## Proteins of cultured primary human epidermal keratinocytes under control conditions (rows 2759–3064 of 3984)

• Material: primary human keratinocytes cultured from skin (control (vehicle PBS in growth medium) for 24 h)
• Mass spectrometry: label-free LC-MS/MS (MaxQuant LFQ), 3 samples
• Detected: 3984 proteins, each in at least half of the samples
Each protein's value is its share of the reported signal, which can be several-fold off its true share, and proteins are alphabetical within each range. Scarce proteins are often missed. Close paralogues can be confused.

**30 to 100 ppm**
• ACOX1 [Q15067]
• ADD1 [P35611]
• ATXN2L [Q8WWM7]
• BACC1 [Q8IXM2]
• BCR [P11274]
• BDH2 [Q9BUT1]
• BRCC3 [P46736]
• C12orf57 [Q99622]
• CASP6 [P55212]
• CDC42BPB [Q9Y5S2]
• CEPT1 [Q9Y6K0]
• CERS6 [Q6ZMG9]
• CLPB [Q9H078]
• COG6 [Q9Y2V7]
• COMMD1 [Q8N668]
• CPSF3 [Q9UKF6]
• CRYZL1 [O95825]
• CWC15 [Q9P013]
• CYP20A1 [Q6UW02]
• DGLUCY [Q7Z3D6]
• DIS3L2 [Q8IYB7]
• DOCK5 [Q9H7D0]
• DPH5 [Q9H2P9]
• DSG2 [Q14126]
• ELAC2 [Q9BQ52]
• EXOSC7 [Q15024]
• FAM210A [Q96ND0]
• FBXO22 [Q8NEZ5]
• FKBP14 [Q9NWM8]
• GABARAPL2 [P60520]
• GEMIN4 [P57678]
• GIT1 [Q9Y2X7]
• GOLGA4 [Q13439]
• GOLM1 [Q8NBJ4]
• GRK2 [P25098]
• HEATR1 [Q9H583]
• HPCAL1 [P37235]
• IMPDH1 [P20839]
• IPO11 [Q9UI26]
• KIF21A [Q7Z4S6]
• KYAT3 [Q6YP21]
• LRATD2 [Q96KN1]
• LSM12 [Q3MHD2]
• MAP2K4 [P45985]
• MAP7D1 [Q3KQU3]
• METTL3 [Q86U44]
• MINPP1 [Q9UNW1]
• MRI1 [Q9BV20]
• MRPL11 [Q9Y3B7]
• MRPL13 [Q9BYD1]
• MRPL15 [Q9P015]
• MRPL58 [Q14197]
• MRPS15 [P82914]
• MYO18A [Q92614]
• NARS2 [Q96I59]
• NAV1 [Q8NEY1]
• NFKB1 [P19838]
• NOMO1 [Q15155]
• NT5C2 [P49902]
• NUBP1 [P53384]
• PAPOLA [P51003]
• PLEKHG3 [A1L390]
• PLOD3 [O60568]
• PLXNB2 [O15031]
• PNO1 [Q9NRX1]
• PPIL4 [Q8WUA2]
• PPP2R5A [Q15172]
• PREB [Q9HCU5]
• PRKCD [Q05655]
• PTGS2 [P35354]
• PTPRE [P23469]
• PWP1 [Q13610]
• RAB11FIP5 [Q9BXF6]
• RAB25 [P57735]
• RAF1 [P04049]
• RBFOX2/RBFOX1 [O43251]
• RETREG3 [Q86VR2]
• RFC4 [P35249]
• RFC5 [P40937]
• RGPD3/RGPD4/RGPD8/… [A6NKT7]
• RILPL1 [Q5EBL4]
• RIN1 [Q13671]
• RRP12 [Q5JTH9]
• S100A4 [P26447]
• SAP30BP [Q9UHR5]
• SCARB1 [Q8WTV0]
• SEC11C [Q9BY50]
• SELENOS [Q9BQE4]
• SHTN1 [A0MZ66]
• SLC12A4 [Q9UP95]
• SLC33A1 [O00400]
• SMAD2 [Q15796]
• SMC1A [Q14683]
• SMPD4 [Q9NXE4]
• SNF8 [Q96H20]
• SNRNP40 [Q96DI7]
• SNX18 [Q96RF0]
• SNX5 [Q9Y5X3]
• SPIRE1 [Q08AE8]
• STAG2 [Q8N3U4]
• STK4 [Q13043]
• TBC1D23 [Q9NUY8]
• TEX10 [Q9NXF1]
• TFAM [Q00059]
• TGOLN2 [O43493]
• TIMM29 [Q9BSF4]
• TMEM87B [Q96K49]
• TOR1A [O14656]
• TP63 [Q9H3D4]
• TPRG1L [Q5T0D9]
• TRAPPC1 [Q9Y5R8]
• TRIM32 [Q13049]
• TSPAN14 [Q8NG11]
• TSR3 [Q9UJK0]
• TXNL4A [P83876]
• UBE2A/UBE2B [P49459]
• UBL4A [P11441]
• UBXN6 [Q9BZV1]
• VAC14 [Q08AM6]
• VPS53 [Q5VIR6]
• WDR5 [P61964]
• WLS [Q5T9L3]

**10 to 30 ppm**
• AAAS [Q9NRG9]
• ACSF2 [Q96CM8]
• ACYP1 [P07311]
• ALG1 [Q9BT22]
• APLP2 [Q06481]
• AQR [O60306]
• ARHGAP29 [Q52LW3]
• ARHGEF28 [Q8N1W1]
• ARK2N [Q96B23]
• ARMCX3 [Q9UH62]
• ASCC3 [Q8N3C0]
• ATP6AP2 [O75787]
• BCAR1 [P56945]
• BIN1 [O00499]
• BNIP1 [Q12981]
• BOLA3 [Q53S33]
• CCDC22 [O60826]
• CCZ1B/CCZ1 [P86790]
• CDC16 [Q13042]
• CDC73 [Q6P1J9]
• CDK9 [P50750]
• CEBPZ [Q03701]
• CETN2 [P41208]
• CFAP298 [P57076]
• CHMP7 [Q8WUX9]
• CIP2A [Q8TCG1]
• CLASP2 [O75122]
• CLSTN1 [O94985]
• COG1 [Q8WTW3]
• CREG1 [O75629]
• CTH [P32929]
• CTPS2 [Q9NRF8]
• CTTNBP2NL [Q9P2B4]
• DCAKD [Q8WVC6]
• DDAH1 [O94760]
• DERA [Q9Y315]
• DHPS [P49366]
• DHTKD1 [Q96HY7]
• DHX29 [Q7Z478]
• DKC1 [O60832]
• DNAAF10 [Q96MX6]
• DNAJC13 [O75165]
• DNMBP [Q6XZF7]
• DOCK9 [Q9BZ29]
• DR1 [Q01658]
• DUSP14 [O95147]
• DYNLT3 [P51808]
• EEFSEC [P57772]
• EIPR1 [Q53HC9]
• EPN2 [O95208]
• EPS15 [P42566]
• EPS15L1 [Q9UBC2]
• EXOC2 [Q96KP1]
• EXOC3 [O60645]
• EXOSC10 [Q01780]
• FERMT2 [Q96AC1]
• FLAD1 [Q8NFF5]
• FOXK1 [P85037]
• GAK [O14976]
• GBA1 [P04062]
• GCA [P28676]
• GLRX5 [Q86SX6]
• GNA15 [P30679]
• GOLGA5 [Q8TBA6]
• GOLPH3L [Q9H4A5]
• GOSR2 [O14653]
• GPR180 [Q86V85]
• HEBP1 [Q9NRV9]
• HEXIM1 [O94992]
• HIP1 [O00291]
• HOOK3 [Q86VS8]
• IK [Q13123]
• IL1RAP [Q9NPH3]
• ITPRIP [Q8IWB1]
• IWS1 [Q96ST2]
• KIF13A/KIF13B [Q9H1H9]
• KPNA1 [P52294]
• LSM14A [Q8ND56]
• LTN1 [O94822]
• LUC7L [Q9NQ29]
• LYRM4 [Q9HD34]
• MAD1L1 [Q9Y6D9]
• MAP4K5 [Q9Y4K4]
• MAPRE3 [Q9UPY8]
• MCCC2 [Q9HCC0]
• MED15 [Q96RN5]
• MGAT2 [Q10469]
• MICU2 [Q8IYU8]
• MINK1 [Q8N4C8]
• MLST8 [Q9BVC4]
• MRPL19 [P49406]
• MRPL21 [Q7Z2W9]
• MRPL3 [P09001]
• MRPL46 [Q9H2W6]
• MRPS14 [O60783]
• MRPS18B [Q9Y676]
• MRPS25 [P82663]
• MRPS34 [P82930]
• MSH6 [P52701]
• MTCH1 [Q9NZJ7]
• MYO1D [O94832]
• NCS1 [P62166]
• NELFB [Q8WX92]
• NLE1 [Q9NVX2]
• NOTCH2 [Q04721]
• NUP188 [Q5SRE5]
• OVCA2 [Q8WZ82]
• PAAF1 [Q9BRP4]
• PCYT2 [Q99447]
• PDHX [O00330]
• PDPR [Q8NCN5]
• PIP4K2A [P48426]
• PKP1 [Q13835]
• PLCG1 [P19174]
• POLR2I [P36954]
• PPOX [P50336]
• PRORP [O15091]
• PSTPIP2 [Q9H939]
• PTK2B [Q14289]
• PTRH1 [Q86Y79]
• QTRT1 [Q9BXR0]
• QTRT2 [Q9H974]
• RAB4B [P61018]
• RABGAP1 [Q9Y3P9]
• RABL3 [Q5HYI8]
• RABL6 [Q3YEC7]
• RAD50 [Q92878]
• RAVER1 [Q8IY67]
• RIDA [P52758]
• RIMOC1 [A6NDU8]
• RIPK1 [Q13546]
• RPIA [P49247]
• RPS6KA3 [P51812]
• RRM2 [P31350]
• RTF1 [Q92541]
• S100A7/S100A7A [P31151]
• SARS2 [Q9NP81]
• SART3 [Q15020]
• SCRIB [Q14160]
• SDHAF2 [Q9NX18]
• SEC24A [O95486]
• SEMA4B [Q9NPR2]
• SETD3 [Q86TU7]
• SGTB [Q96EQ0]
• SH3PXD2B [A1X283]
• SIN3A [Q96ST3]
• SLC26A4 [O43511]
• SLC2A14/SLC2A3 [Q8TDB8]
• SLC44A1 [Q8WWI5]
• SNTB2 [Q13425]
• SNX4 [O95219]
• SSNA1 [O43805]
• STK17A [Q9UEE5]
• STX4 [Q12846]
• STX8 [Q9UNK0]
• STXBP3 [O00186]
• SUPV3L1 [Q8IYB8]
• SYMPK [Q92797]
• TJAP1 [Q5JTD0]
• TOR2A [Q8N2E6]
• TRAM1 [Q15629]
• TRIP11 [Q15643]
• TRMT5 [Q32P41]
• TRMT61A [Q96FX7]
• TRUB1 [Q8WWH5]
• TSR2 [Q969E8]
• TTC19 [Q6DKK2]
• UBQLN4 [Q9NRR5]
• UBR1 [Q8IWV7]
• UFC1 [Q9Y3C8]
• UQCC2 [Q9BRT2]
• USP10 [Q14694]
• VPS18 [Q9P253]
• VPS33A [Q96AX1]
• VRK1 [Q99986]
• VTI1B [Q9UEU0]
• VWA5A [O00534]
• WASL [O00401]
• WBP11 [Q9Y2W2]
• WDR12 [Q9GZL7]
• WIPI2 [Q9Y4P8]
• XRCC4 [Q13426]
• YRDC [Q86U90]
• ZC3HAV1 [Q7Z2W4]